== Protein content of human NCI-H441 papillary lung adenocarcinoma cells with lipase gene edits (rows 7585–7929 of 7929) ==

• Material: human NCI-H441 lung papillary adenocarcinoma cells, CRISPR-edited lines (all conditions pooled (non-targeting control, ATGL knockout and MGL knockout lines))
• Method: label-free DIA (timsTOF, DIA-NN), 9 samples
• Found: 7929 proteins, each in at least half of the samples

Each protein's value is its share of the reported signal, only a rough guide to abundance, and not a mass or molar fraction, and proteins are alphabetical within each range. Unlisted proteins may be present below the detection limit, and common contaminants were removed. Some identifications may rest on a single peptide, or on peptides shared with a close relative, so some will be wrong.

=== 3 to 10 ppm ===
Gene,Protein id
CDKN2A,Q8N726
CDKN2D,P55273
CLCN6,P51797
COX10,Q12887
CROT,Q9UKG9
DCLK1,O15075
EDEM2,Q9BV94
ENPP5,Q9UJA9
FAM110A,Q9BQ89
GTDC1,Q4AE62
HAUS2,Q9NVX0
HAUS7,Q99871
HCFC2,Q9Y5Z7
INTS6L,Q5JSJ4
KMT2E,Q8IZD2
MBNL3,Q9NUK0
MSL3,Q8N5Y2
MTBP,Q96DY7
MYC,P01106
NEK8,Q86SG6
NR2F2,P24468
OPTN,Q96CV9
PHF10,Q8WUB8
PTPN13,Q12923
RC3H2,Q9HBD1
RGPD5,Q99666
RUNX2,Q13950
SMPDL3A,Q92484
ST3GAL4,Q11206
SYT10,Q6XYQ8
TSPAN3,O60637
TTLL8,A6PVC2
TUSC2,O75896
UNC13D,Q70J99
YIPF1,Q9Y548
ZBTB1,Q9Y2K1

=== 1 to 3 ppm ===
Gene,Protein id
AADAT,Q8N5Z0
ADNP2,Q6IQ32
AFG1L,Q8WV93
AGAP1,Q9UPQ3
AIRIM,Q9NX04
ALS2CL,Q60I27
AMY1B/AMY1C/AMY1A,P0DTE7
ANAPC11,Q9NYG5
ANKRD16,Q6P6B7
ANKS6,Q68DC2
AP4B1,Q9Y6B7
AP5S1,Q9NUS5
APPBP2,Q92624
AREL1,O15033
ARHGAP23,Q9P227
ARHGAP44,Q17R89
ARHGEF11,O15085
ARHGEF19,Q8IW93
ARHGEF9/SPATA13/ARHGEF4,O43307
ARL14EP,Q8N8R7
ARSK,Q6UWY0
ARV1,Q9H2C2
ASB8,Q9H765
ATAD2B,Q9ULI0
ATG12,O94817
ATL1,Q8WXF7
B3GNT2,Q9NY97
BAHD1,Q8TBE0
BANK1,Q8NDB2
BBS1,Q8NFJ9
BCDIN3D,Q7Z5W3
BLOC1S6,Q9UL45
BMP3,P12645
BRCA2,P51587
C11orf52,Q96A22
C1D,Q13901
CAMKK1,Q8N5S9
CARD10,Q9BWT7
CARD6,Q9BX69
CDCA7,Q9BWT1
CDK18,Q07002
CEACAM1,P13688
CENPX,A8MT69
CEP164,Q9UPV0
CEP63,Q96MT8
CLEC3B,P05452
CLOCK,O15516
CLUAP1,Q96AJ1
CMTM6,Q9NX76
CMTM8,Q8IZV2
CNK3/IPCEF1,G9CGD6
CNNM2,Q9H8M5
CNST,Q6PJW8
COPS9,Q8WXC6
COQ10B,Q9H8M1
COQ2,Q96H96
CPS1,P31327
CRAMP1,Q96RY5
CRB3,Q9BUF7
CRCP,O75575
CREB3L2,Q70SY1
CTSV,O60911
CYP2J2,P51589
DBP,Q10586
DCAF10,Q5QP82
DENND1A,Q8TEH3
DEPDC1B,Q8WUY9
DGCR2,P98153
DGKQ,P52824
DHDDS,Q86SQ9
DNAJC14,Q6Y2X3
DNM1,Q05193
DOLPP1,Q86YN1
DTWD1,Q8N5C7
DUS4L,O95620
DUSP14,O95147
DYNLT2B,Q8WW35
E2F8,A0AVK6
E4F1,Q66K89
EME1,Q96AY2
ENTPD4,Q9Y227
EOLA1/EOLA2,Q8TE69
ESCO2,Q56NI9
EVI5L,Q96CN4
EXO1,Q9UQ84
FAM161A,Q3B820
FAM193A,P78312
FAM222B,Q8WU58
FASTK,Q14296
FBLIM1,Q8WUP2
FDX2,Q6P4F2
FEM1C,Q96JP0
FSAF1,Q8NDD1
GALNT8,Q9NY28
GAS2L1,Q99501
GLOD5,A6NK44
GMCL1,Q96IK5
GNA12,Q03113
GPANK1,O95872
GPN2,Q9H9Y4
HBP1,O60381
HDAC5,Q9UQL6
HELB,Q8NG08
HEXD,Q8WVB3
HMGCR,P04035
HRH1,P35367
ICAM5,Q9UMF0
IFT46,Q9NQC8
IFT70A,Q86WT1
IFT80,Q9P2H3
IFT88,Q13099
IGFBP6,P24592
ILRUN,Q9H6K1
IQCJ-SCHIP1/SCHIP1,B3KU38
IRF5,Q13568
ITPKA,P23677
JDP2,Q8WYK2
JMJD8,Q96S16
KCNK5,O95279
KCTD1,Q719H9
KDM2B,Q8NHM5
KIAA0586,Q9BVV6
KIF18A,Q8NI77
KLF12,Q9Y4X4
KLHL26,Q53HC5
KMT5B,Q4FZB7
KMT5C,Q86Y97
LEPROT,O15243
LNX1,Q8TBB1
LOXL2,Q9Y4K0
LRRC8B,Q6P9F7
LTBR,P36941
MACIR,Q96GV9
MAFK,O60675
MAML1,Q92585
MB21D2,Q8IYB1
MCM10,Q7L590
MCOLN1,Q9GZU1
MEGF9,Q9H1U4
MFSD14B,Q5SR56
MIDN,Q504T8
MMP13,P45452
MNX1,P50219
MT-CO3,P00414
MTSS2,Q765P7
NACA2,Q9H009
NEK4,P51957
NETO2,Q8NC67
NPRL2,Q8WTW4
NTN4,Q9HB63
NTPCR,Q9BSD7
NUDT12,Q9BQG2
NUDT18,Q6ZVK8
NUDT7,P0C024
ODF2,Q5BJF6
OPHN1,O60890
OSBPL6,Q9BZF3
OTUB2,Q96DC9
OVOL2,Q9BRP0
OXLD1,Q5BKU9
PANK1,Q8TE04
PBX3,P40426
PCGF2,P35227
PDE8A,O60658
PGAP1,Q75T13
PGAP6,Q9HCN3
PHF1,O43189
PHF19,Q5T6S3
PHF20,Q9BVI0
PIGL,Q9Y2B2
PINX1,Q96BK5
PLA2G6,O60733
PLCB1,Q9NQ66
PLCD3,Q8N3E9
PLEKHG4,Q58EX7
PLXNA3,P51805
POC1B,Q8TC44
POLK,Q9UBT6
PPDPF,Q9H3Y8
PPP1R15B,Q5SWA1
PPP2R5B,Q15173
PRDM2,Q13029
PTPN14,Q15678
PTPRS,Q13332
PWWP2B,Q6NUJ5
RADX,Q6NSI4
RALYL,Q86SE5
RAPGEF5,Q92565
RBCK1,Q9BYM8
RBM48,Q5RL73
RMDN2,Q96LZ7
RNASE4,P34096
RNF10,Q8N5U6
RNF135,Q8IUD6
RNF139,Q8WU17
RNF146,Q9NTX7
RNF167,Q9H6Y7
RNF223,E7ERA6
RNF26,Q9BY78
ROBO1,Q9Y6N7
RP9,Q8TA86
RPS6KA2,Q15349
RTKN2,Q8IZC4
SACS,Q9NZJ4
SAP30L,Q9HAJ7
SBNO2,Q9Y2G9
SCLT1,Q96NL6
SELENOS,Q9BQE4
SEPTIN8,Q92599
SETX,Q7Z333
SH2B2,O14492
SIAE,Q9HAT2
SIAH1,Q8IUQ4
SIRT7,Q9NRC8
SLC2A3/SLC2A14,P11169
SLC38A9,Q8NBW4
SLC39A6,Q13433
SLC39A9,Q9NUM3
SLC41A2,Q96JW4
SLC44A4,Q53GD3
SLC66A2,Q8N2U9
SLC6A9,P48067
SLPI,P03973
SLX4,Q8IY92
SMIM8,Q96KF7
SNAPC5,O75971
SNRNP35,Q16560
SOWAHD,A6NJG2
SOX9,P48436
SPHK2,Q9NRA0
SPRING1,Q9H741
SREBF2,Q12772
STARD5,Q9NSY2
STIL,Q15468
STYK1,Q6J9G0
SYBU,Q9NX95
TBC1D20,Q96BZ9
TBC1D30,Q9Y2I9
TEDC1,Q86SX3
TEPSIN,Q96N21
TFPI,P10646
THEMIS2,Q5TEJ8
TICAM1,Q8IUC6
TIMM17A,Q99595
TIMP2,P16035
TLR2,O60603
TM4SF1,P30408
TMEM181,Q9P2C4
TMEM237,Q96Q45
TMPRSS11E,Q9UL52
TNFAIP1,Q13829
TNFRSF10D,Q9UBN6
TOP1MT,Q969P6
TRAF3,Q13114
TRMT44,Q8IYL2
TROAP,Q12815
TSPAN5,P62079
TTC39A,Q5SRH9
TTC39C,Q8N584
TTYH3,Q9C0H2
TYSND1,Q2T9J0
UBL3,O95164
UBXN2A,P68543
UGT8,Q16880
USP30,Q70CQ3
VWA1,Q6PCB0
WASF1,Q92558
WDR53,Q7Z5U6
WDR62,O43379
YAE1,Q9NRH1
YAF2,Q8IY57
ZBED1,O96006
ZBTB25,P24278
ZBTB48,P10074
ZBTB9,Q96C00
ZC3H12C,Q9C0D7
ZCCHC7,Q8N3Z6
ZDHHC14,Q8IZN3
ZFP2,Q6ZN57
ZFP62,Q8NB50
ZFYVE1,Q9HBF4
ZKSCAN4,Q969J2
ZMIZ1,Q9ULJ6
ZNF121,P58317
ZNF131,P52739
ZNF146,Q15072
ZNF263,O14978
ZNF3,P17036
ZNF503,Q96F45
ZNF667,Q5HYK9
ZNF740,Q8NDX6
ZNF827,Q17R98
ZNHIT1,O43257

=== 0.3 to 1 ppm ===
Symbol,Accession
CCL26,Q9Y258
IFIT1,P09914
KDM6B,O15054
LIPE,Q05469
LRIG1,Q96JA1
MED31,Q9Y3C7
MID2,Q9UJV3
REST,Q13127
RGS12,O14924
SETD5,Q9C0A6
SGO2,Q562F6
SLC35B1,P78383
TFEB,P19484
TMCO6,Q96DC7
TPK1,Q9H3S4
ZBTB17,Q13105